**Prion-like-(Q/N-rich)-domain-bearing protein (pqn-27), Caenorhabditis elegans [O02238]**

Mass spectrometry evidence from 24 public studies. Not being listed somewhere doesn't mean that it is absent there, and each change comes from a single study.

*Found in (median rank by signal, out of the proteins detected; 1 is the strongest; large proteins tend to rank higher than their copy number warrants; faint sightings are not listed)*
- embryo	#460 of 1900 (1 study)
- young adult	#1200 of 5200 (2 studies, 1200 to 1300)
- whole animal	#1300 of 5000 (3 studies, 1000 to 3300)
- whole organism	#1400 of 4100 (6 studies, 930 to 1800)
- dauer larva	#1300 of 3100 (1 study)
- larva	#1400 of 3300 (1 study)
- whole body	#1700 of 4900 (6 studies, 720 to 1900)
- L4 larva	#1100 of 1700 (1 study)
- gonad	#1500 of 2500 (1 study)
- adult worm	#1400 of 2100 (1 study)

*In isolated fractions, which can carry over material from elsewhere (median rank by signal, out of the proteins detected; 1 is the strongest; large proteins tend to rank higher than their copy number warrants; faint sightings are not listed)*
- whole animal, insoluble fraction	#860 of 3900 (1 study)
- whole-animal lysate, soluble fraction	#1200 of 4000 (1 study)

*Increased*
- added Sip1 vs no added chaperone — insoluble fraction of lysate from non-synchronized hsp-17 deletion Caenorhabditis elegans heated at 37 °C — 1.5× (n=4)

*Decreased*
- GCN1 mutant vs wild type, young — polysome fraction of Caenorhabditis elegans — 2× (n=3)
- daf-2(e1370) vs wild type, both at day 15 of adulthood — whole adult C. elegans worms — 1.7× (n=4)

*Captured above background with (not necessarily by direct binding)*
- UV-crosslinked vs non-crosslinked oligo(dT) capture, wild type — oligo(dT) pull-downs from young adult wild-type Caenorhabditis elegans worms — 24× (n=2)
- UV-crosslinked vs non-crosslinked oligo(dT) capture, vhl-1(ok161) mutant — oligo(dT) pull-downs from young adult vhl-1(ok161) mutant Caenorhabditis elegans worms — 17× (n=2)

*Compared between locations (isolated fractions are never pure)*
- gonad vs intestine, tissue pooled from five worms — Caenorhabditis elegans — 2.8× higher (n=4)